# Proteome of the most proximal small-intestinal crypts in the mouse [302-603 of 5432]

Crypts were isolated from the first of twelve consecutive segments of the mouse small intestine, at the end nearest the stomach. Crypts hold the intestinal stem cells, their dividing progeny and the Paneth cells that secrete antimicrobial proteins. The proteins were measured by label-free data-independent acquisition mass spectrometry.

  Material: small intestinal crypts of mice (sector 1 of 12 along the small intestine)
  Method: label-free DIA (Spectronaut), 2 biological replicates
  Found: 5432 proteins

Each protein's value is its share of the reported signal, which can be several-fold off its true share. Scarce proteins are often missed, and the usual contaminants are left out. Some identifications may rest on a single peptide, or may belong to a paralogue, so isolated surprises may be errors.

Actin-related protein 2/3 complex subunit 3 (Arpc3): 0.053%; Ubiquitin-conjugating enzyme E2 N (Ube2n): 0.053%; T-complex protein 1 subunit gamma (Cct3): 0.053%; Mitogen-activated protein kinase 15 (Mapk15): 0.053%; Thioredoxin-dependent peroxide reductase, mitochondrial (Prdx3): 0.053%; Transgelin-2 (Tagln2): 0.053%; RELT-like protein 1 (Rell1): 0.053%; 6-phosphogluconate dehydrogenase, decarboxylating (Pgd): 0.052%; Carbonyl reductase [NADPH] 1 (Cbr1): 0.052%; High mobility group protein B1 (Hmgb1): 0.052%; UDP-glucose 6-dehydrogenase (Ugdh): 0.052%; Guanine nucleotide-binding protein G(I)/G(S)/G(T) subunit beta-1 (Gnb1): 0.052%; Eukaryotic translation initiation factor 5A-1 (Eif5a): 0.052%; Large ribosomal subunit protein uL16 (Rpl10): 0.052%; Large ribosomal subunit protein eL42 (Rpl36a): 0.052%; Protein transport protein Sec61 subunit gamma (Sec61g): 0.051%; WD repeat-containing protein 1 (Wdr1): 0.051%; Mitochondrial import receptor subunit TOM22 homolog (Tomm22): 0.051%; Transmembrane emp24 domain-containing protein 9 (Tmed9): 0.051%; Pre-mRNA-processing-splicing factor 8 (Prpf8): 0.051%; Trifunctional enzyme subunit alpha, mitochondrial (Hadha): 0.05%; Electron transfer flavoprotein subunit alpha, mitochondrial (Etfa): 0.05%.
Succinate--CoA ligase [ADP-forming] subunit beta, mitochondrial (Sucla2): 0.05%; Desmoglein-2 (Dsg2): 0.05%; Elongation factor 1-beta (Eef1b): 0.05%; Peroxiredoxin-2 (Prdx2): 0.05%; Ras GTPase-activating protein-binding protein 1 (G3bp1): 0.05%; T-complex protein 1 subunit zeta (Cct6a): 0.05%; Adenosylhomocysteinase (Ahcy): 0.049%; Keratin, type II cytoskeletal 7 (Krt7): 0.049%; PDZ and LIM domain protein 1 (Pdlim1): 0.049%; Histone H3.2 (H3c2): 0.049%; Ran-specific GTPase-activating protein (Ranbp1): 0.049%; Heat shock protein 75 kDa, mitochondrial (Trap1): 0.049%; ATP-dependent RNA helicase DDX3X (Ddx3x): 0.049%; Acidic leucine-rich nuclear phosphoprotein 32 family member A (Anp32a): 0.049%; Dihydrolipoyl dehydrogenase, mitochondrial (Dld): 0.048%; Succinate--CoA ligase [GDP-forming] subunit beta, mitochondrial (Suclg2): 0.048%; Tubulin beta-2A chain (Tubb2a): 0.048%; 1-phosphatidylinositol 4,5-bisphosphate phosphodiesterase beta-3 (Plcb3): 0.048%; Isocitrate dehydrogenase [NAD] subunit gamma 1, mitochondrial (Idh3g): 0.048%; Large ribosomal subunit protein P1 (Rplp1): 0.048%; Ras-related protein Rab-8A (Rab8a): 0.048%; Glutathione S-transferase A1 (Gsta1): 0.048%.
RNA-binding protein Raly (Raly): 0.048%; Far upstream element-binding protein 2 (Khsrp): 0.048%; Hydroxyacyl-coenzyme A dehydrogenase, mitochondrial (Hadh): 0.048%; Peptidyl-prolyl cis-trans isomerase FKBP4 (Fkbp4): 0.047%; T-complex protein 1 subunit beta (Cct2): 0.047%; NADH-cytochrome b5 reductase 3 (Cyb5r3): 0.047%; Translocon-associated protein subunit delta (Ssr4): 0.047%; Dehydrogenase/reductase SDR family member 1 (Dhrs1): 0.047%; Probable ATP-dependent RNA helicase DDX17 (Ddx17): 0.047%; Dihydrolipoyllysine-residue acetyltransferase component of pyruvate dehydrogenase complex, mitochondrial (Dlat): 0.046%; Trefoil factor 3 (Tff3): 0.046%; Myosin-14 (Myh14): 0.046%; Long-chain-fatty-acid--CoA ligase 1 (Acsl1): 0.046%; Large ribosomal subunit protein eL20 (Rpl18a): 0.046%; Misshapen-like kinase 1 (Mink1): 0.046%; Prosaposin (Psap): 0.046%; Large ribosomal subunit protein eL34 (Rpl34): 0.045%; Sterol carrier protein 2 (Scp2): 0.045%; Angiogenin-4 (Ang4): 0.045%; Guanine nucleotide-binding protein G(i) subunit alpha-2 (Gnai2): 0.045%; Delta(14)-sterol reductase LBR (Lbr): 0.045%; Small ribosomal subunit protein eS27 (Rps27): 0.045%.
Catenin alpha-1 (Ctnna1): 0.045%; Catenin beta-1 (Ctnnb1): 0.045%; ATP synthase F(0) complex subunit 8 (Mtatp8): 0.045%; Ras-related protein Rab-7a (Rab7a): 0.044%; TAR DNA-binding protein 43 (Tardbp): 0.044%; Valine--tRNA ligase (Vars1): 0.044%; GTP:AMP phosphotransferase AK3, mitochondrial (Ak3): 0.044%; Mucin-13 (Muc13): 0.044%; 3-ketoacyl-CoA thiolase, mitochondrial (Acaa2): 0.044%; Serine/threonine-protein phosphatase 2A 65 kDa regulatory subunit A alpha isoform (Ppp2r1a): 0.043%; ELAV-like protein 1 (Elavl1): 0.043%; BBSome complex member BBS4 (Bbs4): 0.043%; RNA-binding protein 3 (Rbm3): 0.043%; NADH dehydrogenase [ubiquinone] flavoprotein 2, mitochondrial (Ndufv2): 0.043%; Proteasome subunit alpha type-4 (Psma4): 0.043%; C-1-tetrahydrofolate synthase, cytoplasmic (Mthfd1): 0.043%; Fructose-1,6-bisphosphatase isozyme 2 (Fbp2): 0.043%; Peroxisomal multifunctional enzyme type 2 (Hsd17b4): 0.043%; Dihydrolipoyllysine-residue succinyltransferase component of 2-oxoglutarate dehydrogenase complex, mitochondrial (Dlst): 0.043%; Succinate--CoA ligase [ADP/GDP-forming] subunit alpha, mitochondrial (Suclg1): 0.043%; Large ribosomal subunit protein eL38 (Rpl38): 0.043%; Adenosine 5'-monophosphoramidase HINT1 (Hint1): 0.043%.
Serine hydroxymethyltransferase, cytosolic (Shmt1): 0.043%; Cathepsin Z (Ctsz): 0.043%; Scavenger receptor cysteine-rich domain-containing protein DMBT1 (Dmbt1): 0.043%; Stress-induced-phosphoprotein 1 (Stip1): 0.042%; Complement component 1 Q subcomponent-binding protein, mitochondrial (C1qbp): 0.042%; Hypoxia up-regulated protein 1 (Hyou1): 0.042%; Cytochrome b-c1 complex subunit 9 (Uqcr10): 0.042%; NADH dehydrogenase [ubiquinone] 1 beta subcomplex subunit 10 (Ndufb10): 0.042%; Transmembrane emp24 domain-containing protein 10 (Tmed10): 0.042%; Acyl-CoA-binding protein (Dbi): 0.042%; LIM and SH3 domain protein 1 (Lasp1): 0.042%; Small ribosomal subunit protein eS26 (Rps26): 0.042%; Ig alpha chain C region (P01878): 0.042%; Centromere protein V (Cenpv): 0.042%; GRIP and coiled-coil domain-containing protein 2 (Gcc2): 0.042%; Ras-related protein Rab-11A (Rab11a): 0.041%; Isocitrate dehydrogenase [NADP] cytoplasmic (Idh1): 0.041%; Non-selective voltage-gated ion channel VDAC3 (Vdac3): 0.041%; Transforming protein RhoA (Rhoa): 0.041%; T-complex protein 1 subunit epsilon (Cct5): 0.041%; Stathmin-2 (Stmn2): 0.041%; Small ubiquitin-related modifier 3 (Sumo3): 0.041%.
Dolichyl-diphosphooligosaccharide--protein glycosyltransferase 48 kDa subunit (Ddost): 0.041%; T-complex protein 1 subunit delta (Cct4): 0.041%; Purine nucleoside phosphorylase (Pnp): 0.041%; Structural maintenance of chromosomes protein 5 (Smc5): 0.041%; Ubiquitin-like modifier-activating enzyme 1 (Uba1): 0.041%; Sorcin (Sri): 0.041%; Bifunctional purine biosynthesis protein ATIC (Atic): 0.041%; Cysteine-rich protein 1 (Crip1): 0.041%; Large ribosomal subunit protein uL6 (Rpl9): 0.041%; Choline dehydrogenase, mitochondrial (Chdh): 0.04%; Small ribosomal subunit protein uS12 (Rps23): 0.04%; Heat shock 70 kDa protein 4 (Hspa4): 0.04%; Staphylococcal nuclease domain-containing protein 1 (Snd1): 0.04%; Bifunctional 3'-phosphoadenosine 5'-phosphosulfate synthase 2 (Papss2): 0.04%; Nucleolar RNA helicase 2 (Ddx21): 0.04%; Dolichyl-diphosphooligosaccharide--protein glycosyltransferase subunit STT3A (Stt3a): 0.04%; Large ribosomal subunit protein eL36 (Rpl36): 0.04%; Alpha-mannosidase 2 (Man2a1): 0.04%; Glutathione S-transferase Mu 1 (Gstm1): 0.04%; NADH dehydrogenase [ubiquinone] flavoprotein 1, mitochondrial (Ndufv1): 0.04%; Thioredoxin (Txn): 0.04%; Splicing factor 3B subunit 3 (Sf3b3): 0.039%.
Glycine--tRNA ligase (Gars1): 0.039%; Coactosin-like protein (Cotl1): 0.039%; Alpha-defensin 20 (Defa20): 0.039%; Spectrin alpha chain, non-erythrocytic 1 (Sptan1): 0.039%; Endoplasmic reticulum aminopeptidase 1 (Erap1): 0.039%; Catalase (Cat): 0.039%; Mucin-2 (Muc2): 0.039%; 2,4-dienoyl-CoA reductase [(3E)-enoyl-CoA-producing], mitochondrial (Decr1): 0.039%; ATP synthase F(0) complex subunit e, mitochondrial (Atp5me): 0.039%; Adenosine 5'-monophosphoramidase HINT2 (Hint2): 0.039%; Dolichyl-diphosphooligosaccharide--protein glycosyltransferase subunit DAD1 (Dad1): 0.039%; Large ribosomal subunit protein uL5 (Rpl11): 0.039%; Histone H3.3C (H3-5/H3-3a): 0.038%; Heterogeneous nuclear ribonucleoprotein U-like protein 2 (Hnrnpul2): 0.038%; 4-trimethylaminobutyraldehyde dehydrogenase (Aldh9a1): 0.038%; Intestinal-type alkaline phosphatase (Iap): 0.038%; Unconventional myosin-Id (Myo1d): 0.038%; NADH dehydrogenase [ubiquinone] 1 beta subcomplex subunit 11, mitochondrial (Ndufb11): 0.038%; Nucleobindin-1 (Nucb1): 0.037%; Transmembrane protein 135 (Tmem135): 0.037%; Splicing factor U2AF 65 kDa subunit (U2af2): 0.037%; Proteasome subunit alpha type-7 (Psma7): 0.037%.
Phosphoglycerate mutase 1 (Pgam1): 0.037%; Ubiquitin-like FUBI-ribosomal protein eS30 fusion protein (Fau): 0.037%; Volume-regulated anion channel subunit LRRC8A (Lrrc8a): 0.037%; Thioredoxin domain-containing protein 5 (Txndc5): 0.037%; Serine/threonine-protein phosphatase PGAM5, mitochondrial (Pgam5): 0.037%; Ezrin (Ezr): 0.037%; Large ribosomal subunit protein uL15 (Rpl27a): 0.037%; Basigin (Bsg): 0.036%; NADH dehydrogenase [ubiquinone] 1 alpha subcomplex subunit 1 (Ndufa1): 0.036%; Small ribosomal subunit protein eS27-like (Rps27l): 0.036%; Plastin-1 (Pls1): 0.036%; Ubiquitin-conjugating enzyme E2 variant 2 (Ube2v2): 0.036%; Myosin-11 (Myh11): 0.036%; Thymosin beta-4 (Tmsb4x): 0.036%; Far upstream element-binding protein 1 (Fubp1): 0.036%; Signal peptidase complex subunit 2 (Spcs2): 0.036%; Coiled-coil-helix-coiled-coil-helix domain-containing protein 2 (Chchd2): 0.036%; Lactoylglutathione lyase (Glo1): 0.036%; Rho GTPase-activating protein 26 (Arhgap26): 0.036%; Amino acid transporter heavy chain SLC3A2 (Slc3a2): 0.036%; Secretogranin-1 (Chgb): 0.036%; Splicing factor 3B subunit 1 (Sf3b1): 0.036%.
Apoptosis-inducing factor 1, mitochondrial (Aifm1): 0.035%; Pyrethroid hydrolase Ces2e (Ces2e): 0.035%; Large ribosomal subunit protein uL4 (Rpl4): 0.035%; NADH dehydrogenase [ubiquinone] iron-sulfur protein 3, mitochondrial (Ndufs3): 0.035%; Ferritin heavy chain (Fth1): 0.035%; Dolichyl-diphosphooligosaccharide--protein glycosyltransferase subunit STT3B (Stt3b): 0.035%; Cell division control protein 42 homolog (Cdc42): 0.035%; Small ribosomal subunit protein eS28 (Rps28): 0.035%; Very long-chain specific acyl-CoA dehydrogenase, mitochondrial (Acadvl): 0.034%; Eukaryotic translation initiation factor 4H (Eif4h): 0.034%; NADH dehydrogenase [ubiquinone] iron-sulfur protein 2, mitochondrial (Ndufs2): 0.034%; U1 small nuclear ribonucleoprotein A (Snrpa): 0.034%; Serine/threonine-protein phosphatase 4 regulatory subunit 4 (Ppp4r4): 0.034%; Small nuclear ribonucleoprotein E (Snrpe): 0.034%; Annexin A2 (Anxa2): 0.034%; 14-3-3 protein beta/alpha (Ywhab): 0.034%; Eukaryotic translation initiation factor 2 subunit 1 (Eif2s1): 0.034%; Oxysterol-binding protein 1 (Osbp): 0.034%; Fatty acid-binding protein, intestinal (Fabp2): 0.034%; Pyrethroid hydrolase Ces2a (Ces2a): 0.033%; Leucine-rich PPR motif-containing protein, mitochondrial (Lrpprc): 0.033%; S-formylglutathione hydrolase (Esd): 0.033%.
Membrane-associated progesterone receptor component 2 (Pgrmc2): 0.033%; Lon protease homolog, mitochondrial (Lonp1): 0.033%; Barrier-to-autointegration factor (Banf1): 0.033%; Protein S100-G (S100g): 0.033%; Cytosol aminopeptidase (Lap3): 0.033%; Apoptosis-associated speck-like protein containing a CARD (Pycard): 0.033%; Large ribosomal subunit protein eL39 (Rpl39): 0.032%; RNA-binding protein FUS (Fus): 0.032%; Actin-related protein 3 (Actr3): 0.032%; Proteasome subunit alpha type-2 (Psma2): 0.032%; Acyl-coenzyme A amino acid N-acyltransferase 1 (Acnat1): 0.032%; Small ribosomal subunit protein eS17 (Rps17): 0.032%; Aminopeptidase N (Anpep): 0.032%; Nascent polypeptide-associated complex subunit alpha, muscle-specific form (Naca): 0.032%; Ras-related protein Rab-2A (Rab2a): 0.032%; rRNA 2'-O-methyltransferase fibrillarin (Fbl): 0.032%; OCIA domain-containing protein 2 (Ociad2): 0.032%; Endoplasmic reticulum resident protein 44 (Erp44): 0.032%; Large ribosomal subunit protein bL12m (Mrpl12): 0.032%; Very-long-chain 3-oxoacyl-CoA reductase (Hsd17b12): 0.032%; Major vault protein (Mvp): 0.032%; Proteolipid protein 2 (Plp2): 0.032%.
Long-chain-fatty-acid--CoA ligase 5 (Acsl5): 0.031%; Xaa-Pro aminopeptidase 3 (Xpnpep3): 0.031%; Histone-binding protein RBBP4 (Rbbp4): 0.031%; Clathrin light chain A (Clta): 0.031%; Ubiquitin-fold modifier 1 (Ufm1): 0.031%; Dehydrogenase/reductase SDR family member 4 (Dhrs4): 0.031%; Importin subunit beta-1 (Kpnb1): 0.031%; Colipase (Clps): 0.031%; Protein-glutamine gamma-glutamyltransferase 2 (Tgm2): 0.031%; LIM domain and actin-binding protein 1 (Lima1): 0.031%; Cytosolic non-specific dipeptidase (Cndp2): 0.031%; Enhancer of rudimentary homolog (Erh): 0.031%; Coatomer subunit alpha (Copa): 0.031%; NADH dehydrogenase [ubiquinone] 1 beta subcomplex subunit 9 (Ndufb9): 0.031%; Protein RCC2 (Rcc2): 0.031%; Estradiol 17-beta-dehydrogenase 11 (Hsd17b11): 0.031%; Proteasome subunit alpha type-6 (Psma6): 0.031%; Sodium/potassium-transporting ATPase subunit alpha-4 (Atp1a4): 0.031%; Glutathione S-transferase Mu 2 (Gstm2): 0.03%; Small ribosomal subunit protein eS19 (Rps19): 0.03%; Kinesin-like protein KIF11 (Kif11): 0.03%; Translocon-associated protein subunit alpha (Ssr1): 0.03%.
AP-2 complex subunit beta (Ap2b1): 0.03%; Histone deacetylase 1 (Hdac1): 0.03%; NADH dehydrogenase [ubiquinone] 1 beta subcomplex subunit 8, mitochondrial (Ndufb8): 0.03%; Small nuclear ribonucleoprotein-associated protein B (Snrpb/Snrpn): 0.03%; Peroxisomal biogenesis factor 3 (Pex3): 0.03%; Triokinase/FMN cyclase (Tkfc): 0.03%; Na(+)/H(+) exchange regulatory cofactor NHE-RF1 (Nherf1): 0.03%; Splicing factor 1 (Sf1): 0.03%; Succinyl-CoA:3-ketoacid coenzyme A transferase 1, mitochondrial (Oxct1): 0.03%; Serine/threonine-protein phosphatase 2A catalytic subunit alpha isoform (Ppp2ca): 0.03%; Regulator of chromosome condensation (Rcc1): 0.03%; Calcium uniporter protein, mitochondrial (Mcu): 0.03%; Proteasome subunit beta type-10 (Psmb10): 0.03%; Cytosolic acyl coenzyme A thioester hydrolase (Acot7): 0.029%; Small nuclear ribonucleoprotein Sm D2 (Snrpd2): 0.029%; Prostaglandin reductase 1 (Ptgr1): 0.029%; Coatomer subunit delta (Arcn1): 0.029%; Tropomyosin alpha-3 chain (Tpm3): 0.029%; Transcription intermediary factor 1-beta (Trim28): 0.029%; Eukaryotic translation initiation factor 3 subunit C (Eif3c): 0.029%; Tetraspanin-8 (Tspan8): 0.029%; Annexin A13 (Anxa13): 0.029%.
Ras-related protein Rap-1A (Rap1a): 0.029%; Calcium-activated chloride channel regulator 1 (Clca1): 0.029%; Cadherin-1 (Cdh1): 0.029%; Lamin-B2 (Lmnb2): 0.029%; Microsomal glutathione S-transferase 1 (Mgst1): 0.029%; Small nuclear ribonucleoprotein Sm D1 (Snrpd1): 0.029%; Albumin (Alb): 0.029%; SLAIN motif-containing protein 1 (Slain1): 0.028%; Glycerol-3-phosphate dehydrogenase [NAD(+)], cytoplasmic (Gpd1): 0.028%; Desmoplakin (Dsp): 0.028%; Translocon-associated protein subunit gamma (Ssr3): 0.028%; Proteasome subunit beta type-6 (Psmb6): 0.028%; Aldo-keto reductase family 1 member B1 (Akr1b1): 0.028%; ATPase family gene 2 protein homolog A (Afg2a): 0.028%; Spectrin beta chain, non-erythrocytic 1 (Sptbn1): 0.028%; Very-long-chain enoyl-CoA reductase (Tecr): 0.028%; High mobility group protein B2 (Hmgb2): 0.028%; Proteasome subunit alpha type-3 (Psma3): 0.028%; Moesin (Msn): 0.028%; NHP2-like protein 1 (Snu13): 0.028%; NADH dehydrogenase [ubiquinone] 1 beta subcomplex subunit 4 (Ndufb4): 0.028%; Beta-1,4 N-acetylgalactosaminyltransferase 2 (B4galnt2): 0.028%.
Claudin-3 (Cldn3): 0.028%; DNA topoisomerase 2-alpha (Top2a): 0.028%; Serine/threonine-protein phosphatase PP1-beta catalytic subunit (Ppp1cb): 0.028%; Plectin (Plec): 0.028%; Leukotriene A-4 hydrolase (Lta4h): 0.028%; NADH dehydrogenase [ubiquinone] 1 alpha subcomplex subunit 8 (Ndufa8): 0.028%; Medium-chain specific acyl-CoA dehydrogenase, mitochondrial (Acadm): 0.028%; Aspartate--tRNA ligase, cytoplasmic (Dars1): 0.028%; Vesicle-associated membrane protein-associated protein A (Vapa): 0.028%; Glycerol-3-phosphate dehydrogenase, mitochondrial (Gpd2): 0.028%; SAP domain-containing ribonucleoprotein (Sarnp): 0.028%; GrpE protein homolog 1, mitochondrial (Grpel1): 0.027%; MICOS complex subunit Mic19 (Chchd3): 0.027%; Cytochrome c oxidase assembly factor 3 homolog, mitochondrial (Coa3): 0.027%; ATPase PAAT (Paat): 0.027%; Apoptosis inhibitor 5 (Api5): 0.027%.